## A0A5G2QXT5 Ig-like domain-containing protein, Sus scrofa

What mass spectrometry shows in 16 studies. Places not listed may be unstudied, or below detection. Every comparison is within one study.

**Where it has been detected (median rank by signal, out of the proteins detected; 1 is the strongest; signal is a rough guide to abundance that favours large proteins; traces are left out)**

• breast; #2 of 2200 (1 study)
• pancreas; #35 of 6000 (1 study)
• distal colon; #37 of 3200 (1 study)
• stomach pylorus; #37 of 3000 (1 study)
• duodenum; #75 of 3500 (1 study)
• cecum; #88 of 3500 (1 study)
• proximal colon; #89 of 3500 (1 study)
• stomach fundus; #81 of 2400 (1 study)
• blood serum; #45 of 320 (1 study)
• jejunum; #160 of 3500 (1 study)
• cerebrospinal fluid; #82 of 740 (1 study)
• ileum; #190 of 3300 (1 study)
• heart left ventricle; #200 of 3500 (1 study)
• heart; #160 of 2400 (1 study)
• fermented sausage (Sus scrofa with Lactococcus lactis); #220 of 1900 (1 study)
• lung; #410 of 6100 (1 study)
• endometrium; #650 of 5100 (1 study)
• skeletal muscle; #350 of 780 (1 study)
• kidney; #770 of 3300 (1 study)
• lung; #470 of 920 (1 study)
• liver; #1200 of 1900 (1 study)

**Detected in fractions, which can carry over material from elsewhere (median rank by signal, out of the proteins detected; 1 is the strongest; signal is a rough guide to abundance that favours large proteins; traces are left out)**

• breast, decellularized extracellular matrix; #25 of 1300 (1 study)
• blood plasma, depleted of abundant proteins; #38 of 1100 (1 study)
• milk, extracellular vesicles; #48 of 280 (1 study)